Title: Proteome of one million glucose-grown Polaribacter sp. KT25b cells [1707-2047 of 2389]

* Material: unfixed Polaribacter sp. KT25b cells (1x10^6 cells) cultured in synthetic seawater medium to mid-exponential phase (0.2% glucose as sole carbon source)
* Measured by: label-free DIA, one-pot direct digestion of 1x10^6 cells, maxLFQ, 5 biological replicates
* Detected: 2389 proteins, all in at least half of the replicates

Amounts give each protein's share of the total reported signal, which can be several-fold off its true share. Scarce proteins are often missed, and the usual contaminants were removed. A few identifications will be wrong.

Rank,Gene or accession,Protein name,Share (ppm),Seen in
1707,A0A1H1N0R0,Nuclease SbcCD subunit D,50,5/5
1708,A0A1H1LPI0,Superfamily II DNA or RNA helicase,50,5/5
1709,A0A1H1PB29,Alpha-glucosidase/oligosaccharide 4-alpha-D-glucosyltransferase,50,5/5
1710,A0A1H1LKT3,Arsenate reductase,50,5/5
1711,A0A1H1P349,Uncharacterized protein,50,5/5
1712,A0A1H1NC37,MORN repeat variant,50,5/5
1713,A0A1H1NQX2,ORF6N domain-containing protein,49,5/5
1714,A0A1H1SV21,Alpha-glucosidase,49,5/5
1715,A0A1H1R048,Orotidine-5'-phosphate decarboxylase,49,5/5
1716,A0A1H1N2M1,"Uncharacterized conserved protein, circularly permuted ATPgrasp superfamily",49,5/5
1717,A0A1H1MPD2,Diacylglycerol kinase (ATP),49,5/5
1718,A0A1H1PMD8,Signal transduction histidine kinase,49,5/5
1719,A0A1H1P6L3,PAS domain S-box-containing protein,49,5/5
1720,A0A1H1SH85,Uncharacterized protein,49,5/5
1721,A0A1H1KXT2,TPR_REGION domain-containing protein,49,5/5
1722,A0A1H1R9Z2,Linoleoyl-CoA desaturase,49,5/5
1723,A0A1H1T413,Pimeloyl-ACP methyl ester carboxylesterase,49,5/5
1724,A0A1H1RLF4,"NTP pyrophosphatase, house-cleaning of non-canonical NTPs",49,5/5
1725,A0A1H1PWQ6,Putative aminopeptidase FrvX,48,5/5
1726,A0A1H1MHB7,Phytoene/squalene synthetase,48,5/5
1727,A0A1H1NE36,Type I restriction enzyme R Protein,48,5/5
1728,A0A1H1LPX1,Uncharacterized protein,48,5/5
1729,A0A1H1N187,Alkylhydroperoxidase AhpD family core domain-containing protein,48,5/5
1730,A0A1H1MRV3,"Two component transcriptional regulator, LytTR family",48,5/5
1731,A0A1H1T9R3,Xanthine dehydrogenase large subunit,48,5/5
1732,A0A1H1L6F0,Uncharacterized protein,48,4/5
1733,A0A1H1Q958,Type I restriction enzyme R Protein,48,5/5
1734,A0A1H1P1H2,Uncharacterized protein,48,5/5
1735,A0A1H1S5Y0,Uncharacterized protein,47,5/5
1736,A0A1H1LTP5,Pyridoxine/pyridoxamine 5'-phosphate oxidase,47,5/5
1737,A0A1H1KXF1,VTC domain-containing protein,47,5/5
1738,A0A1H1T4D2,Cupredoxin-like domain-containing protein,47,5/5
1739,A0A1H1TEK9,Arylsulfatase A,47,5/5
1740,A0A1H1MHH9,Uncharacterized protein,47,5/5
1741,A0A1H1Q0M7,Predicted PurR-regulated permease PerM,47,5/5
1742,A0A1H1MLR9,Uncharacterized protein,47,5/5
1743,A0A1H1QIJ5,Arylsulfatase A,47,5/5
1744,A0A1H1L7C3,Arylsulfatase A,47,5/5
1745,A0A1H1SM41,"Transcriptional regulator, TetR family",47,5/5
1746,A0A1H1MGI2,"Outer membrane receptor proteins, mostly Fe transport",47,5/5
1747,A0A1H1L5F4,Arylsulfatase A,47,5/5
1748,A0A1H1MJX2,Phosphoesterase RecJ domain-containing protein,47,5/5
1749,A0A1H1LZQ2,Riboflavin biosynthesis protein RibD,47,5/5
1750,A0A1H1NXH3,Arginine decarboxylase,47,5/5
1751,A0A1H1L8Q9,"TonB-linked outer membrane protein, SusC/RagA family",47,5/5
1752,A0A1H1PGV9,Uncharacterized protein,46,5/5
1753,A0A1H1KYM0,Peptide methionine sulfoxide reductase MsrA,46,5/5
1754,A0A1H1LQA4,Uncharacterized protein,46,5/5
1755,A0A1H1MVA8,His Kinase A (Phospho-acceptor) domain-containing protein,46,5/5
1756,A0A1H1SID3,CheY chemotaxis protein or a CheY-like REC (Receiver) domain,46,5/5
1757,A0A1H1RKN3,Uncharacterized protein,46,5/5
1758,A0A1H1P141,His Kinase A (Phospho-acceptor) domain-containing protein,46,5/5
1759,A0A1H1N0Y0,Uncharacterized protein,46,5/5
1760,A0A1H1QJB2,Arylsulfatase A,46,5/5
1761,A0A1H1T730,"Isoquinoline 1-oxidoreductase, beta subunit",46,5/5
1762,A0A1H1P6B7,Por secretion system C-terminal sorting domain-containing protein,46,4/5
1763,A0A1H1TBI3,Alginate lyase,46,5/5
1764,A0A1H1L8E8,4-hydroxy-2-oxoheptanedioate aldolase,46,5/5
1765,A0A1H1LV66,Uncharacterized protein,46,5/5
1766,A0A1H1KZI6,Uncharacterized conserved protein,46,5/5
1767,A0A1H1NVK3,"Sulfate permease, MFS superfamily",45,5/5
1768,A0A1H1NYH0,Shikimate kinase,45,5/5
1769,A0A1H1R2L3,"ATP-binding cassette, subfamily B, MsbA",45,5/5
1770,A0A1H1M9A1,Dephospho-CoA kinase,45,5/5
1771,A0A1H1L1L8,Tetratricopeptide repeat-containing protein,45,5/5
1772,A0A1H1S5D9,4'-phosphopantetheinyl transferase superfamily protein,45,5/5
1773,A0A1H1MKP9,"Exo-beta-1,3-glucanase, GH17 family",45,5/5
1774,A0A1H1S0D6,Uncharacterized protein,45,5/5
1775,A0A1H1LFP5,Putative ATPase,45,5/5
1776,A0A1H1T771,Uncharacterized protein,44,5/5
1777,A0A1H1S6D1,Iron complex outermembrane recepter protein,44,5/5
1778,A0A1H1RFU4,Uncharacterized protein,44,5/5
1779,A0A1H1PMZ2,"Ribonuclease BN, tRNA processing enzyme",44,5/5
1780,A0A1H1T3Z8,2-dehydro-3-deoxygluconokinase,44,5/5
1781,A0A1H1RD43,tRNA-specific adenosine deaminase,44,4/5
1782,A0A1H1QHH8,Por secretion system C-terminal sorting domain-containing protein,44,5/5
1783,A0A1H1QDI6,Putative MetA-pathway of phenol degradation,44,5/5
1784,A0A1H1MYG9,Multidrug resistance efflux pump,44,5/5
1785,A0A1H1KZF2,"Nucleotide-binding universal stress protein, UspA family",44,5/5
1786,A0A1H1P100,HPt domain-containing protein,44,5/5
1787,A0A1H1PH85,Putative signal transducing protein,44,5/5
1788,A0A1H1LYY9,Uncharacterized protein,44,5/5
1789,A0A1H1S7F1,"Nicotinamide-nucleotide adenylyltransferase, NadR type",44,5/5
1790,A0A1H1PPY1,Uncharacterized protein,44,5/5
1791,A0A1H1LBR2,Formate--tetrahydrofolate ligase,44,5/5
1792,A0A1H1PBM1,SusE outer membrane protein,44,5/5
1793,A0A1H1RUW4,Uncharacterized protein,44,5/5
1794,A0A1H1Q2J5,Type I restriction enzyme R Protein,44,5/5
1795,A0A1H1LRM0,Acetyltransferase (GNAT) family protein,43,5/5
1796,A0A1H1NS59,DNA topoisomerase,43,5/5
1797,A0A1H1RHR7,Starch-binding associating with outer membrane,43,5/5
1798,A0A1H1M8U5,ABC-2 family transporter protein,43,5/5
1799,A0A1H1P8P2,Putative membrane protein,43,5/5
1800,A0A1H1M496,Uncharacterized protein,43,5/5
1801,A0A1H1QMW7,Uncharacterized protein,43,5/5
1802,A0A1H1T429,Por secretion system C-terminal sorting domain-containing protein,43,5/5
1803,A0A1H1RGE0,Cytochrome c oxidase assembly protein subunit 15,43,5/5
1804,A0A1H1TF12,Starch-binding associating with outer membrane,43,5/5
1805,A0A1H1MNN6,Enoyl-[acyl-carrier protein] reductase II,42,5/5
1806,A0A1H1MYB5,Acyl-CoA thioester hydrolase,42,5/5
1807,A0A1H1NHW2,Uncharacterized protein,42,5/5
1808,A0A1H1P3L5,Methyltransferase domain-containing protein,42,5/5
1809,A0A1H1P145,"Uncharacterized conserved protein YdeI, YjbR/CyaY-like superfamily, DUF1801 family",42,5/5
1810,A0A1H1LJY1,Uncharacterized OsmC-related protein,42,5/5
1811,A0A1H1PWX6,"ABC-type multidrug transport system, ATPase component",42,5/5
1812,A0A1H1PJM1,TPR_REGION domain-containing protein,42,5/5
1813,A0A1H1QKT2,cAMP-binding domain of CRP or a regulatory subunit of cAMP-dependent protein kinases,42,5/5
1814,A0A1H1L6K3,Uncharacterized protein,42,5/5
1815,A0A1H1NDE9,"5'-nucleotidase, C-terminal domain",42,5/5
1816,A0A1H1SSG5,Acetyltransferase (GNAT) family protein,42,5/5
1817,A0A1H1LLR8,"Transcriptional regulator, ArsR family",42,3/5
1818,A0A1H1M7P2,Ribosomal protein S12 methylthiotransferase RimO,42,5/5
1819,A0A1H1KW07,Ankyrin repeat-containing protein,42,5/5
1820,A0A1H1LAD8,Uncharacterized protein,42,5/5
1821,A0A1H1SBU3,NTE family protein,42,5/5
1822,A0A1H1QNJ9,Deoxyribodipyrimidine photo-lyase,42,5/5
1823,A0A1H1NG67,Uncharacterized protein,41,5/5
1824,A0A1H1RA01,Cell division protein FtsW,41,5/5
1825,A0A1H1TAS9,Allantoate deiminase,41,5/5
1826,A0A1H1RSI1,Uncharacterized protein,41,5/5
1827,A0A1H1Q0B2,DinB superfamily protein,41,5/5
1828,A0A1H1NAE8,"Outer membrane receptor proteins, mostly Fe transport",41,5/5
1829,A0A1H1NVW9,DUF4268 domain-containing protein,41,5/5
1830,A0A1H1LVT1,DUF4440 domain-containing protein,41,5/5
1831,A0A1H1LMD3,Uncharacterized protein,41,5/5
1832,A0A1H1MKS5,"Regulatory protein, luxR family",41,5/5
1833,A0A1H1S9H6,Protein involved in gliding motility GldE,41,5/5
1834,A0A1H1SRD0,Uncharacterized protein,41,5/5
1835,A0A1H1NK48,Uncharacterized protein,41,5/5
1836,A0A1H1LRZ1,Ribonuclease Z,41,5/5
1837,A0A1H1QXU0,Maltose alpha-D-glucosyltransferase/ alpha-amylase,41,5/5
1838,A0A1H1NZM2,Histidine phosphatase superfamily (Branch 1),41,5/5
1839,A0A1H1SWH3,Pseudouridine synthase,41,5/5
1840,A0A1H1KWN8,tRNA pseudouridine32 synthase / 23S rRNA pseudouridine746 synthase,41,5/5
1841,A0A1H1P168,"Uncharacterized conserved protein, contains FIST_N domain",41,5/5
1842,A0A1H1T8A9,"Sulfate permease, MFS superfamily",41,3/5
1843,A0A1H1NKY9,Putative endopeptidase,40,5/5
1844,A0A1H1PRU8,tRNA (guanine-N(1)-)-methyltransferase,40,5/5
1845,A0A1H1SBB6,Molybdopterin molybdenumtransferase,40,5/5
1846,A0A1H1KX82,Uncharacterized protein,40,5/5
1847,A0A1H1L5Q4,Por secretion system C-terminal sorting domain-containing protein,40,5/5
1848,A0A1H1SAT1,Uncharacterized protein,40,5/5
1849,A0A1H1Q7H2,Queuine tRNA-ribosyltransferase,40,5/5
1850,A0A1H1LRC3,Uncharacterized protein,40,5/5
1851,A0A1H1PTZ9,Uncharacterized protein,40,5/5
1852,A0A1H1MQZ8,"Predicted oxidoreductase, contains short-chain dehydrogenase (SDR) and DUF2520 domains",40,5/5
1853,A0A1H1P257,Uncharacterized protein,40,5/5
1854,A0A1H1KTU8,"Chloride channel protein, CIC family",40,4/5
1855,A0A1H1KYX2,Uncharacterized protein,40,5/5
1856,A0A1H1LDQ3,Transglutaminase-like superfamily protein,40,5/5
1857,A0A1H1MM44,"Mannose-6-phosphate isomerase, cupin superfamily",39,5/5
1858,A0A1H1KW32,Uncharacterized protein,39,5/5
1859,A0A1H1M4T7,Arylsulfatase A,39,5/5
1860,A0A1H1LTZ4,Short-chain dehydrogenase,39,5/5
1861,A0A1H1KWE5,"Potassium/proton antiporter, CPA1 family",39,5/5
1862,A0A1H1LP28,"Isoquinoline 1-oxidoreductase, alpha subunit",39,4/5
1863,A0A1H1NIZ0,FHA domain-containing protein,39,5/5
1864,A0A1H1QBI8,Uncharacterized protein,39,5/5
1865,A0A1H1L630,Arylsulfatase A,39,5/5
1866,A0A1H1MAI2,Uncharacterized protein,39,5/5
1867,A0A1H1MKV2,Carbohydrate binding domain-containing protein,39,5/5
1868,A0A1H1MTU8,"TonB-linked outer membrane protein, SusC/RagA family",39,4/5
1869,A0A1H1N147,Uncharacterized protein,39,5/5
1870,A0A1H1M3D1,Putative pre-16S rRNA nuclease,39,5/5
1871,A0A1H1KX37,"Sodium/proton antiporter, CPA1 family",39,5/5
1872,A0A1H1PX52,"ATP-binding cassette, subfamily B, MsbA",39,5/5
1873,A0A1H1M219,Uncharacterized protein,39,5/5
1874,A0A1H1NGK6,IPT/TIG domain-containing protein,39,5/5
1875,A0A1H1L938,Uncharacterized protein,38,5/5
1876,A0A1H1NUZ0,tRNA dimethylallyltransferase,38,5/5
1877,A0A1H1RU67,Glutaryl-CoA dehydrogenase,38,5/5
1878,A0A1H1NBY4,"Luciferase family oxidoreductase, group 1",38,5/5
1879,A0A1H1L9H9,Starch-binding associating with outer membrane,38,5/5
1880,A0A1H1S412,Para-aminobenzoate synthetase component 1,38,5/5
1881,A0A1H1T9J8,(S)-ureidoglycine aminohydrolase,38,5/5
1882,A0A1H1TF17,Por secretion system C-terminal sorting domain-containing protein,38,5/5
1883,A0A1H1LX33,Uncharacterized protein,38,5/5
1884,A0A1H1KZI3,Glycine/D-amino acid oxidase,38,5/5
1885,A0A1H1TDG3,Curved DNA-binding protein,38,5/5
1886,A0A1H1QN41,Uncharacterized protein,38,5/5
1887,A0A1H1MC63,Uncharacterized protein,38,5/5
1888,A0A1H1LBF7,Tetratricopeptide repeat-containing protein,38,5/5
1889,A0A1H1PSK8,Uncharacterized protein,38,4/5
1890,A0A1H1N2D0,"Transcriptional regulator, LytTR family",38,4/5
1891,A0A1H1P5C0,Vitamin K-dependent gamma-carboxylase,38,5/5
1892,A0A1H1PAD9,Glycosidase,38,5/5
1893,A0A1H1PAP1,Putative esterase,38,5/5
1894,A0A1H1ST94,Uncharacterized protein,38,5/5
1895,A0A1H1L5B0,Na(+)-translocating NADH-quinone reductase subunit E,38,5/5
1896,A0A1H1RKZ6,Serine/threonine protein phosphatase 1,38,5/5
1897,A0A1H1PSH0,Lipoprotein-releasing system permease protein,37,5/5
1898,A0A1H1SG86,40-residue YVTN family beta-propeller repeat-containing protein,37,5/5
1899,A0A1H1QB28,Voltage-gated potassium channel,37,5/5
1900,A0A1H1RHE9,DUF547 domain-containing protein,37,5/5
1901,A0A1H1PNA9,DinB superfamily protein,37,5/5
1902,A0A1H1KVB9,Uncharacterized protein,37,5/5
1903,A0A1H1SFW2,"6-carboxy-5,6,7,8-tetrahydropterin synthase",37,5/5
1904,A0A1H1PSS1,Ribosomal RNA large subunit methyltransferase F,37,5/5
1905,A0A1H1MVK4,Glutamate or tyrosine decarboxylase,37,5/5
1906,A0A1H1L1J7,Uncharacterized protein,37,5/5
1907,A0A1H1RRT8,DNA helicase,37,5/5
1908,A0A1H1RH20,Elp3 domain-containing protein,37,5/5
1909,A0A1H1TDL9,Starch-binding associating with outer membrane,37,5/5
1910,A0A1H1NFT4,Radical SAM superfamily protein,37,5/5
1911,A0A1H1LZP8,Predicted Zn-dependent peptidase,37,4/5
1912,A0A1H1MF97,Imidazolonepropionase,37,5/5
1913,A0A1H1STQ9,"Efflux transporter, outer membrane factor (OMF) lipoprotein, NodT family",36,5/5
1914,A0A1H1SJW8,PAS domain S-box-containing protein,36,5/5
1915,A0A1H1KUD4,Alginate export,36,5/5
1916,A0A1H1LFR7,Uncharacterized nucleotidyltransferase,36,5/5
1917,A0A1H1SRJ6,"Acyl-protein synthetase, LuxE",36,5/5
1918,A0A1H1Q2K6,Superfamily II DNA or RNA helicase,36,5/5
1919,A0A1H1LTX1,Choice-of-anchor A domain-containing protein,35,5/5
1920,A0A1H1PGK1,Uncharacterized protein,35,5/5
1921,A0A1H1QIL2,Por secretion system C-terminal sorting domain-containing protein,35,4/5
1922,A0A1H1KZD7,Uncharacterized protein,35,5/5
1923,A0A1H1RFC7,Uncharacterized protein,35,5/5
1924,A0A1H1PYY9,"Transporter, SSS family",35,5/5
1925,A0A1H1KX83,Putative redox protein,35,5/5
1926,A0A1H1RI41,Uncharacterized protein,35,5/5
1927,A0A1H1MVE3,Regulator of cell morphogenesis and NO signaling,35,5/5
1928,A0A1H1LKS5,Carboxyl-terminal processing protease,35,5/5
1929,A0A1H1L6C9,Uncharacterized sulfatase,35,5/5
1930,A0A1H1MFZ2,Uncharacterized protein,35,5/5
1931,A0A1H1NIH4,Uncharacterized protein,35,5/5
1932,A0A1H1RBI7,Penicillin amidase,35,5/5
1933,A0A1H1MGM4,B12 binding domain-containing protein,35,5/5
1934,A0A1H1P465,Uncharacterized protein,35,5/5
1935,A0A1H1Q610,Lipopolysaccharide export system permease protein,35,5/5
1936,A0A1H1M333,UDP-N-acetylenolpyruvoylglucosamine reductase,35,5/5
1937,A0A1H1TCB2,"Nucleotide-binding universal stress protein, UspA family",35,5/5
1938,A0A1H1QRT3,Protein-tyrosine-phosphatase,35,5/5
1939,A0A1H1RMY4,"Type IX secretion system membrane protein, PorP/SprF family",35,5/5
1940,A0A1H1TAM6,"UDP-2,3-diacylglucosamine hydrolase",34,5/5
1941,A0A1H1SNY7,Uncharacterized protein,34,3/5
1942,A0A1H1MBP1,Dipeptidase E,34,5/5
1943,A0A1H1SNG0,Uncharacterized protein,34,5/5
1944,A0A1H1S2X8,"Membrane protein YqaA, SNARE-associated domain",34,5/5
1945,A0A1H1P1G8,HD domain-containing protein,34,5/5
1946,A0A1H1N1R4,tRNA-cytidine(32) 2-sulfurtransferase,34,4/5
1947,A0A1H1MUW8,PAS fold-containing protein,34,5/5
1948,A0A1H1LT38,Tetraacyldisaccharide 4'-kinase,34,5/5
1949,A0A1H1Q842,Type I restriction modification DNA specificity domain-containing protein,34,5/5
1950,A0A1H1MJQ9,Uncharacterized protein,34,5/5
1951,A0A1H1S0Y7,Threonine/homoserine/homoserine lactone efflux protein,34,5/5
1952,A0A1H1QET6,Uncharacterized protein,34,5/5
1953,A0A1H1LTF8,Uncharacterized membrane protein,34,5/5
1954,A0A1H1PQN3,Uncharacterized conserved protein,34,5/5
1955,A0A1H1RJG9,Uncharacterized protein,34,5/5
1956,A0A1H1PLR7,His Kinase A (Phospho-acceptor) domain-containing protein,34,5/5
1957,A0A1H1M020,Release factor glutamine methyltransferase,34,5/5
1958,A0A1H1PLF6,Uncharacterized protein,34,5/5
1959,A0A1H1RIK8,Uncharacterized protein,34,5/5
1960,A0A1H1S4S1,Magnesium chelatase family protein,34,5/5
1961,A0A1H1SBI9,Lipoprotein signal peptidase,33,5/5
1962,A0A1H1RDS4,1-deoxy-D-xylulose-5-phosphate synthase,33,5/5
1963,A0A1H1RS16,DNA_pol_B_exo2 domain-containing protein,33,5/5
1964,A0A1H1T674,Ribonuclease 3,33,5/5
1965,A0A1H1T8B7,Membrane protein required for colicin V production,33,5/5
1966,A0A1H1R655,"Proton-dependent oligopeptide transporter, POT family",33,5/5
1967,A0A1H1MGB3,Iron complex transport system ATP-binding protein,33,5/5
1968,A0A1H1R2R8,tRNA pseudouridine synthase A,33,5/5
1969,A0A1H1LD69,N-(5'-phosphoribosyl)anthranilate isomerase,33,5/5
1970,A0A1H1P9V2,Phosphoglycerol transferase MdoB,33,5/5
1971,A0A1H1KUV7,Threonylcarbamoyl-AMP synthase,33,5/5
1972,A0A1H1QKW2,Gas vesicle protein,33,3/5
1973,A0A1H1Q4R3,HD domain-containing protein,33,5/5
1974,A0A1H1S974,Adenylyltransferase and sulfurtransferase,33,4/5
1975,A0A1H1LFE9,Putative hydrolase of the HAD superfamily,32,5/5
1976,A0A1H1Q107,Uncharacterized protein,32,5/5
1977,A0A1H1PWR1,Isopentenyldiphosphate isomerase,32,5/5
1978,A0A1H1MX26,Uncharacterized protein,32,5/5
1979,A0A1H1Q0B6,VOC domain-containing protein,32,5/5
1980,A0A1H1QI42,Right handed beta helix region,32,5/5
1981,A0A1H1LYC9,Putative redox protein,32,5/5
1982,A0A1H1QVM6,tRNA pseudouridine synthase,32,5/5
1983,A0A1H1NSG3,"7,8-dihydropterin-6-yl-methyl-4-(Beta-D-ribofuranosyl)aminobenzene 5'-phosphate synthase",32,5/5
1984,A0A1H1SFR5,Probable nicotinate-nucleotide adenylyltransferase,32,5/5
1985,A0A1H1SA25,"GTP 3',8-cyclase",32,5/5
1986,A0A1H1QBS9,Uncharacterized protein,32,5/5
1987,A0A1H1KWH3,"NAD(P)-dependent dehydrogenase, short-chain alcohol dehydrogenase family",31,5/5
1988,A0A1H1S4E0,tRNA(Ile)-lysidine synthase,31,5/5
1989,A0A1H1N699,Predicted hydrolase of the alpha/beta superfamily,31,5/5
1990,A0A1H1LLU2,Aminocarboxymuconate-semialdehyde decarboxylase,31,5/5
1991,A0A1H1MMF9,Predicted PurR-regulated permease PerM,31,5/5
1992,A0A1H1RME7,CBS domain-containing protein,31,5/5
1993,A0A1H1RC27,Protein SCO1/2,31,5/5
1994,A0A1H1NJD2,Sugar phosphate isomerase/epimerase,31,5/5
1995,A0A1H1M8C9,Isochorismate synthase,31,5/5
1996,A0A1H1Q930,Uncharacterized protein,31,5/5
1997,A0A1H1LMM7,Uncharacterized protein,31,5/5
1998,A0A1H1QHU1,Por secretion system C-terminal sorting domain-containing protein,31,5/5
1999,A0A1H1PK49,Uncharacterized protein,31,5/5
2000,A0A1H1RCX0,Uncharacterized protein,31,5/5
2001,A0A1H1KTJ3,HopJ type III effector protein,31,5/5
2002,A0A1H1PEG6,Uncharacterized protein,30,5/5
2003,A0A1H1LPQ9,"Transcriptional regulator, ArsR family",30,5/5
2004,A0A1H1SYC3,Uncharacterized protein,30,5/5
2005,A0A1H1KWJ5,"Xanthine and CO dehydrogenase maturation factor, XdhC/CoxF family",30,5/5
2006,A0A1H1Q6X2,"Two component transcriptional regulator, LytTR family",30,5/5
2007,A0A1H1PCG7,16S rRNA (Guanine(966)-N(2))-methyltransferase RsmD,30,5/5
2008,A0A1H1L0F7,"Metal-dependent hydrolase, endonuclease/exonuclease/phosphatase family",30,5/5
2009,A0A1H1N6M3,Uncharacterized protein,30,4/5
2010,A0A1H1ML31,Glycosyl hydrolases family 16,30,5/5
2011,A0A1H1LBM6,DNA helicase,30,5/5
2012,A0A1H1SKH1,Uncharacterized protein,30,5/5
2013,A0A1H1KTM7,Alpha-L-fucosidase,30,5/5
2014,A0A1H1PS57,Uncharacterized protein,30,5/5
2015,A0A1H1PMP8,Quinol monooxygenase YgiN,30,5/5
2016,A0A1H1KTQ9,Sialate O-acetylesterase,30,4/5
2017,A0A1H1R3F2,"Hemolysin, contains CBS domains",30,5/5
2018,A0A1H1LIJ3,Type I phosphodiesterase / nucleotide pyrophosphatase,30,5/5
2019,A0A1H1QGB1,"RNA polymerase sigma factor, sigma-70 family",30,5/5
2020,A0A1H1PK27,Uncharacterized protein,30,5/5
2021,A0A1H1KW12,Uncharacterized protein,30,5/5
2022,A0A1H1MJR0,Uncharacterized protein,30,4/5
2023,A0A1H1QXR1,Uncharacterized protein,30,5/5
2024,A0A1H1RVW5,Outer membrane protein TolC,30,4/5
2025,A0A1H1PJM4,DKNYY family protein,30,5/5
2026,A0A1H1PPW5,Uncharacterized protein,29,5/5
2027,A0A1H1PXD9,"CubicO group peptidase, beta-lactamase class C family",29,5/5
2028,A0A1H1SY59,Putative lumazine-binding,29,5/5
2029,A0A1H1T7Y2,NADP-dependent 3-hydroxy acid dehydrogenase YdfG,29,5/5
2030,A0A1H1PWZ8,DNA polymerase-3 subunit epsilon,29,5/5
2031,A0A1H1S7Y6,Undecaprenyl-diphosphatase,29,4/5
2032,A0A1H1LDV3,Glycosyltransferase involved in cell wall bisynthesis,29,5/5
2033,A0A1H1LG04,Trk system potassium uptake protein TrkH,29,5/5
2034,A0A1H1L8T0,Uncharacterized protein,29,5/5
2035,A0A1H1SA20,"Two-component sensor histidine kinase, contains HisKA and HATPase domains",29,5/5
2036,A0A1H1SUL8,Pyridoxamine 5'-phosphate oxidase,29,5/5
2037,A0A1H1TE84,Metallo-beta-lactamase family protein,29,3/5
2038,A0A1H1Q1B0,Oxidoreductase alpha (Molybdopterin) subunit,29,5/5
2039,A0A1H1NMZ7,Uracil-DNA glycosylase,29,5/5
2040,A0A1H1MKZ3,SusD family protein,29,5/5
2041,A0A1H1KXS6,"Nucleotide-binding universal stress protein, UspA family",29,5/5
2042,A0A1H1MVN0,Peptidase family M23,29,5/5
2043,A0A1H1QKS3,"Uncharacterized conserved protein YbjT, contains NAD(P)-binding and DUF2867 domains",29,5/5
2044,A0A1H1LCC8,"Predicted DNA-binding protein, MmcQ/YjbR family",28,5/5
2045,A0A1H1L3S8,Uncharacterized protein,28,5/5
2046,A0A1H1RRP2,Uncharacterized protein,28,5/5
2047,A0A1H1KSY8,Arylsulfatase A,28,5/5